**Pseudomonas putida PP_0299 – Uncharacterized protein**

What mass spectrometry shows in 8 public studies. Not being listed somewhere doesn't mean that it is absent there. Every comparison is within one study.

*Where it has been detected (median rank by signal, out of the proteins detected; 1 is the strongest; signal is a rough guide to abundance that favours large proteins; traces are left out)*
- cultured cells; #1100 of 2100 (7 studies, 960 to 1800)

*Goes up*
- engineered Pseudomonas putida KT2440 strain 2162 cells | gacA deletion vs parent strain | 2x (n=4)
- Pseudomonas putida KT2440 engineered strain 2595 | 24 h vs 8 h in deepwell plates | 1.5x (n=3)

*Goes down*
- Pseudomonas putida KT2440 strain HGL0500 cultured in M9 glucose medium | isoprenol vs no isoprenol | 1.5x (n=3)
- Pseudomonas putida KT2440 strain HGL0638 cultured in M9 glucose medium | isoprenol vs no isoprenol | 1.8x (n=3)
- Pseudomonas putida KT2440 engineered strain 2595 | 48 h vs 8 h in deepwell plates | 1.6x (n=3)
- Pseudomonas putida KT2440 cells | 50 uM PQQ vs DMSO, start-phase culture | 1.6x (n=4)